Title: Saccharomyces cerevisiae YML096W – Asparagine synthetase domain-containing protein YML096W

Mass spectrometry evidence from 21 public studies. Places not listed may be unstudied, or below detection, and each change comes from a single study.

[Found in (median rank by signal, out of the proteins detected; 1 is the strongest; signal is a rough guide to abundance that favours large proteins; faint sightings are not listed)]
* cultured cells; no. 2300 of 3800 (20 studies, middle half 1900 to 2400)

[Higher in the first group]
* desiccated and rehydrated soluble fraction vs total lysate [clarified lysate of Saccharomyces cerevisiae BY4742 cells from log-phase culture]: 2× (n=3)

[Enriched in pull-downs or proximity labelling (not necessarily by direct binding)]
* UV-crosslinked photoreactive cholesterol pull-down vs non-crosslinked control [cytosol fraction of Saccharomyces cerevisiae enriched for sterol-binding proteins, captured with photoreactive clickable cholesterol]: 4.3× (n=4)